## Leaf apoplast proteome of wild-type tomato Hawaii 7996 [1-260 of 520]

Intercellular (apoplastic) fluid was collected from leaves of the bacterial-wilt-resistant tomato line Hawaii 7996. Leaves were vacuum-infiltrated with buffer and spun gently to recover the fluid. The apoplast is the extracellular space where plants first meet many pathogens. It holds secreted defence proteins such as the P69 family of subtilisin-like proteases.

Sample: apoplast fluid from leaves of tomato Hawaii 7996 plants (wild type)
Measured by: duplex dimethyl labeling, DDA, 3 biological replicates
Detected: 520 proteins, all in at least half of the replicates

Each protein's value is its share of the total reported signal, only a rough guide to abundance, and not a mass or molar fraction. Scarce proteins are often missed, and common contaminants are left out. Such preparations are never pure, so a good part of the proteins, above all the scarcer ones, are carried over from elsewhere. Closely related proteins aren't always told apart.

id,protein,abundance (ppm)
LOC101254918,Germin-like protein,32000
CHI3,Acidic 26 kDa endochitinase,31000
LOC543515,Fibronectin type III-like domain-containing protein,29000
P69B_SOLLC,Solyc08g079870.1.1 polypeptide feature inferred from GFF3 feature,28000
P32045,Pathogenesis-related protein P2,24000
Q01412,"Glucan endo-1,3-beta-glucosidase A",22000
P69G_SOLLC,Solyc08g079900.1.1 polypeptide feature inferred from GFF3 feature,20000
Q`b,"Glucan endo-1,3-beta-D-glucosidase",20000
CEVI-1,Peroxidase,19000
A0A3Q7E8T9,Peroxidase,19000
PR1B1,Pathogenesis-related leaf protein 6,17000
EXLA1,Expansin-like protein,16000
LOC101262461,Leucine-rich repeat-containing N-terminal plant-type domain-containing protein,15000
LOC101250583,Germin-like protein,13000
A0A3Q7FQ00,Cysteine protease,12000
A0A3Q7HJU0,Pectin acetylesterase,11000
LOC112940337,Peroxidase,11000
P69A_SOLLC,Solyc08g079840.1.1 polypeptide feature inferred from GFF3 feature,11000
LOC101264237,Peptidase A1 domain-containing protein,10000
A0A3Q7EM11,Peptidase A1 domain-containing protein,10000
A0A3Q7I9H4,Bet v I/Major latex protein domain-containing protein,9500
LOC101265484,FAS1 domain-containing protein,9400
LOC101262737,DUF642 domain-containing protein,9300
LOC101258820,Carboxypeptidase,9200
LOC101249175,Cysteine proteinase inhibitor,7800
A0A3Q7G5A8,Peptidase A1 domain-containing protein,7700
LeXET2,Xyloglucan endotransglucosylase/hydrolase,7400
LOC101253788,chitinase,7200
A0A3Q7FB87,Protein EXORDIUM-like 2,7100
LOC101257783,GH18 domain-containing protein,6600
A0A3Q7ET47,Leucine-rich repeat-containing N-terminal plant-type domain-containing protein,6400
LOC101245329,Gnk2-homologous domain-containing protein,6200
A0A3Q7EH49,Uncharacterized protein,6100
LOC100500729,Alpha-mannosidase,6100
Arf/Xyl1,Alpha-L-arabinofuranosidase/beta-xylosidase,6100
A0A3Q7ELA6,FAS1 domain-containing protein,6100
A0A3Q7J5A2,Phytocyanin domain-containing protein,6000
LOC101262042,DOMON domain-containing protein,6000
LOC101257228,Peroxidase,6000
P48980,Beta-galactosidase,5900
LOC101257731,SCP domain-containing protein,5800
LOC101268253,Leucine-rich repeat-containing N-terminal plant-type domain-containing protein,5500
LOC778302,Uncharacterized protein,5500
LOC101257906,Pectin acetylesterase,5200
ca2,Carbonic anhydrase,5100
TBG5,Beta-galactosidase,5100
LOC101250382,"Mannan endo-1,4-beta-mannosidase",5000
LOC101249214,Uncharacterized protein,4700
LOC101267940,Sialate O-acetylesterase domain-containing protein,4500
A0A3Q7J0X9,Amidase domain-containing protein,4400
CHI9,Basic 30 kDa endochitinase,4200
A0A3Q7F572,Uncharacterized protein,4000
cevi16,Peroxidase,4000
gMDH,malate dehydrogenase,3900
TBG4,Beta-galactosidase,3800
A0A3Q7H2G5,GH18 domain-containing protein,3800
Q01413,"Glucan endo-1,3-beta-glucosidase B",3700
LOC101264425,Peroxidase,3600
PR-5x,Osmotin-like protein PR-5x,3500
XTH7,Xyloglucan endotransglucosylase/hydrolase,3500
LOC101263049,Peptidyl-prolyl cis-trans isomerase,3500
A0A3Q7I500,Peroxidase,3500
A0A3Q7ILE8,non-reducing end alpha-L-arabinofuranosidase,3400
Xegip,Xyloglucan-specific fungal endoglucanase inhibitor protein,3300
A0A3Q7FB69,Subtilisin-like protease SBT1.7,3200
LOC101257807,Uncharacterized protein,3200
LOC101244634,Phytocyanin domain-containing protein,3100
A0A3Q7IDX8,transketolase,3100
Phyt1,Subtilisin-like protease,3100
LOC101254891,alpha-glucosidase,3100
A0A3Q7HEE3,Bulb-type lectin domain-containing protein,3000
A0A3Q7FNG4,Uncharacterized protein,3000
Cel1,Endoglucanase,2900
GS2,Glutamine synthetase,2900
LOC101265388,Alginate lyase 2 domain-containing protein,2700
A0A3Q7EQ62,Uncharacterized protein,2700
LOC101260262,DUF7705 domain-containing protein,2700
LOC101260332,"Triosephosphate isomerase, cytosolic",2700
LeEXP2,Expansin,2600
A0A3Q7EST9,Carboxypeptidase,2600
FBA3,Fructose-bisphosphate aldolase,2600
XTH1,Probable xyloglucan endotransglucosylase/hydrolase 1,2500
LOC101255322,Phosphoribulokinase,2500
LOC101244246,Peroxidase,2500
LOC101248491,Miraculin-like,2400
A0A3Q7FT62,Peptidase A1 domain-containing protein,2300
Q08296,"Polyphenol oxidase F, chloroplastic",2300
LOC101260941,Pectinesterase,2300
A0A3Q7GLK1,"Sedoheptulose-1,7-bisphosphatase, chloroplastic",2300
LOC544237,Dihydrolipoyl dehydrogenase,2300
LOC101260248,FAS1 domain-containing protein,2300
LOC101253826,Peptidase A1 domain-containing protein,2200
LOC101246783,Peroxidase,2200
LOC101267358,chitinase,2200
A0A3Q7IAC1,(S)-2-hydroxy-acid oxidase,2200
PsbQ,16 kDa subunit of oxygen evolving system of photosystem II,2200
LOC101260852,fructose-bisphosphatase,2200
CHI17,Acidic 27 kDa endochitinase,2100
UBI3,Ubiquitin-ribosomal protein eS31 fusion protein,2100
LOC101261825,Peroxidase,2100
P69D_SOLLC,Solyc08g079850.1.1 polypeptide feature inferred from GFF3 feature,2100
TBG7,Beta-galactosidase,2100
A0A3Q7I5Z5,Phytocyanin domain-containing protein,2000
A0A3Q7F2I8,Uncharacterized protein,2000
LOC101251136,Chitin-binding type-1 domain-containing protein,2000
LOC101265735,transketolase,2000
LOC101253094,NAD-dependent epimerase/dehydratase domain-containing protein,1900
AGAL,Alpha-galactosidase,1900
LOC101256086,chitinase,1900
PSBP,"Oxygen-evolving enhancer protein 2, chloroplastic",1900
LOC101244399,Peptidase A1 domain-containing protein,1900
LOC544217,NAD-dependent epimerase/dehydratase domain-containing protein,1900
A0A3Q7FPY9,Cysteine protease,1900
2-CP1,thioredoxin-dependent peroxiredoxin,1800
P69C_SOLLC,Solyc08g079860.1.1 polypeptide feature inferred from GFF3 feature,1800
LOC101055519,alanine--glyoxylate transaminase,1800
LOC101260787,Pectinesterase,1800
LOC101252733,Subtilisin-like protease,1600
LOC101258375,Pectinesterase,1600
LOC101245945,Alpha-galactosidase,1600
LOC101260463,Peroxidase,1600
LOC100191128,"glucan endo-1,3-beta-D-glucosidase",1600
A0A3Q7FFW4,alpha-L-fucosidase,1600
A0A3Q7IYM1,Xyloglucan endotransglucosylase/hydrolase,1600
P69J_SOLLC,Solyc08g079880.1.1 polypeptide feature inferred from GFF3 feature,1500
FBA1,Fructose-bisphosphate aldolase,1500
A0A3Q7FVH3,Alpha-glucosidase,1500
A0A3Q7G7D3,"glucan endo-1,3-beta-D-glucosidase",1500
FBA2,Fructose-bisphosphate aldolase,1500
LOC101261284,"Ferredoxin--NADP reductase, chloroplastic",1500
LOC101246028,glutamate synthase (ferredoxin),1500
A0A3Q7HDB6,non-specific serine/threonine protein kinase,1500
A0A3Q7IAA7,glutathione transferase,1400
LOC101267885,"phosphoglucomutase (alpha-D-glucose-1,6-bisphosphate-dependent)",1400
A0A3Q7H7R1,Nascent polypeptide-associated complex subunit beta,1400
A0A3Q7J376,Bifunctional inhibitor/plant lipid transfer protein/seed storage helical domain-containing protein,1400
A0A3Q7EUR9,"glucan endo-1,3-beta-D-glucosidase",1400
LOC100191110,glycerate dehydrogenase,1400
P20721,Low-temperature-induced cysteine proteinase,1400
A0A3Q7HGJ9,Phosphoglycerate kinase,1400
RBCS2/RBCS3/RBCS4,"Ribulose bisphosphate carboxylase small subunit, chloroplastic 2",1400
LOC101249763,FAD-binding PCMH-type domain-containing protein,1400
LOC101262296,Miraculin-like,1400
LOC101256971,Alpha-glucosidase,1400
A0A3Q7I7B3,Malate dehydrogenase,1400
ER69,5-methyltetrahydropteroyltriglutamate--homocysteine S-methyltransferase,1300
CYP-3,Cysteine proteinase 3,1300
LOC101256061,GH18 domain-containing protein,1300
LOC101249137,Aminomethyltransferase,1300
P47921,Nucleoside diphosphate kinase,1300
LOC101249417,phosphoglycolate phosphatase,1200
A0A3Q7JMX3,Leucine-rich repeat-containing N-terminal plant-type domain-containing protein,1200
LOC100529103,Beta-hexosaminidase,1200
LOC101258267,Aspartic proteinase Asp1,1200
LOC101244882,Glycine cleavage system H protein,1200
LOC101257301,Uncharacterized protein,1200
LOC101244564,Carboxypeptidase,1200
ME2,Malic enzyme,1200
LOC101258581,Polygalacturonase,1200
A0A3Q7G4Y3,Uncharacterized protein,1200
A0A3Q7EQ38,phosphoribosylamine--glycine ligase,1200
LOC101263571,L-ascorbate oxidase homolog,1200
P17786,Elongation factor 1-alpha,1200
LOC101264616,Bet v I/Major latex protein domain-containing protein,1100
LOC101253345,Uncharacterized protein,1100
LOC101253410,NAD(P)-binding domain-containing protein,1100
LOC101264571,FAD-binding PCMH-type domain-containing protein,1100
CAT1,Catalase isozyme 1,1100
LOC101257700,"Ribosome-recycling factor, chloroplastic",1100
A0A3Q7FTJ7,Peptidase A1 domain-containing protein,1100
A0A3Q7F9W6,CRM domain-containing protein,1100
LOC101264734,Subtilisin-like protease,1000
APX1,Cytosolic ascorbate peroxidase 1,1000
LOC101265784,Ferredoxin,1000
EO,2-methylene-furan-3-one reductase,1000
A0A3Q7FGM4,Uncharacterized protein,1000
CHI14,Basic endochitinase,1000
LOC101264109,ribulose-phosphate 3-epimerase,980
CAT2,Catalase isozyme 2,980
LOC101256014,FAS1 domain-containing protein,980
AFRR,Monodehydroascorbate reductase,970
LOC101257588,Pectin acetylesterase,970
LOC101257400,Non-specific lipid-transfer protein,950
mMDH1,Malate dehydrogenase,940
A0A3Q7H1H4,Carboxypeptidase,930
LOC101244074,Uncharacterized protein,920
A0A3Q7JGF7,Subtilisin-like protease,900
LOC101264255,ribose-5-phosphate isomerase,900
LOC101254439,Serine hydroxymethyltransferase,900
TCTP,Translationally-controlled tumor protein homolog,890
LOC101268131,Peroxidase,890
A0A3Q7HIL7,Calponin-homology (CH) domain-containing protein,890
LOC101266080,Non-specific lipid-transfer protein,880
LOC101251618,DUF642 domain-containing protein,870
LOC101253853,Beta-hexosaminidase,870
A0A3Q7FPR2,RRM domain-containing protein,870
A0A3Q7G7Y1,Fibronectin type III-like domain-containing protein,860
LOC101249166,Aldose 1-epimerase,860
LOC101260070,Glycine cleavage system P protein,860
LOC104645427,Beta-galactosidase,850
TAP1,Suberization-associated anionic peroxidase 1,840
A0A3Q7ESS4,non-specific serine/threonine protein kinase,840
A0A3Q7HTZ6,Pectate lyase superfamily protein domain-containing protein,840
LOC101252626,Gnk2-homologous domain-containing protein,820
A0A3Q7ERA8,linoleate 13S-lipoxygenase,810
A0A494G9R4,Uncharacterized protein,810
A0A3Q7FSK9,Strictosidine synthase conserved region domain-containing protein,800
LOC101266879,Bifunctional inhibitor/plant lipid transfer protein/seed storage helical domain-containing protein,780
LOC101257443,Uncharacterized protein,760
LapN,"Neutral leucine aminopeptidase, chloroplastic",760
LOC101249435,Thioredoxin domain-containing protein,750
LOC101254542,Uncharacterized protein,740
ALDH11A3a,NADP-dependent glyceraldehyde-3-phosphate dehydrogenase,740
A0A3Q7JNZ7,Carboxypeptidase,740
A0A3Q7HWB4,Carboxypeptidase,740
exp11,Expansin,730
A0A3Q7EU46,Subtilisin-like protease SBT1.6,730
A0A3Q7HG29,Multifunctional fusion protein,720
LOC101264466,Peptidase A1 domain-containing protein,720
A0A3Q7HH22,Thioredoxin domain-containing protein,720
PMEU1,Pectinesterase/pectinesterase inhibitor U1,720
LOC101249694,Patatin,710
LOC101260840,DOMON domain-containing protein,710
A0A3Q7GUW9,superoxide dismutase,690
A0A3Q7FCY6,Uncharacterized protein,680
A0A3Q7GB48,Thioredoxin domain-containing protein,680
A0A3Q7HEF3,Uncharacterized protein,670
PR1c_SOLLC,,670
LOC101243905,"Peroxiredoxin Q, chloroplastic",670
teg1A,Beta-galactosidase,670
LOC101259706,Calcineurin-like phosphoesterase domain-containing protein,660
DHAR1,Dehydroascorbate reductase 1,660
LOC101244563,Alpha-L-arabinofuranosidase B arabinose-binding domain-containing protein,660
LOC101254866,Uncharacterized protein,650
A0A3Q7FD43,Trichome birefringence-like C-terminal domain-containing protein,640
A0A3Q7GQT9,Uncharacterized protein,640
LOC101268338,Peptidase A1 domain-containing protein,630
GME2,"GDP-mannose 3',5'-epimerase",630
A0A3Q7GA54,Peptidase S8/S53 domain-containing protein,630
LOC101257684,"Porphobilinogen deaminase, chloroplastic",630
LOC101248107,Uncharacterized protein,620
LOC101248784,Uncharacterized protein,620
LOC101248935,UTP--glucose-1-phosphate uridylyltransferase,610
A0A3Q7ESD4,Leucine-rich repeat-containing N-terminal plant-type domain-containing protein,610
A0A3Q7HV28,Uncharacterized protein,610
A0A3Q7FD22,Neutral ceramidase,610
A0A3Q7FR86,beta-galactosidase,610
LOC101259227,PsbP C-terminal domain-containing protein,610
Lemir,Lemir,600
LOC101255814,Heme-binding protein 2,590
LOC101262373,Peptidase A1 domain-containing protein,590
LOC101263563,glucose-6-phosphate 1-epimerase,590
LOC101266668,Pectinesterase,590
LOC101248367,Pectinesterase inhibitor domain-containing protein,580
LOC101254320,Tr-type G domain-containing protein,580
CYN,Cyanate hydratase,570
LOC109119847,Uncharacterized protein,570
PGH1,Enolase,570
A0A3Q7G5Y8,Subtilisin-like protease fibronectin type-III domain-containing protein,560
A0A3Q7IRF8,glutamine synthetase,560

Secreted defence and cell-wall proteins dominate the list: pathogenesis-related proteins, chitinases, beta-1,3-glucanases, germin-like proteins, peroxidases and several P69 subtilases (P69B, P69G, P69A). Chloroplast proteins such as porphobilinogen deaminase and ferredoxin--nitrite reductase are also present at low levels, which points to some leakage from broken cells during extraction. Values are shares of total protein intensity, not absolute amounts.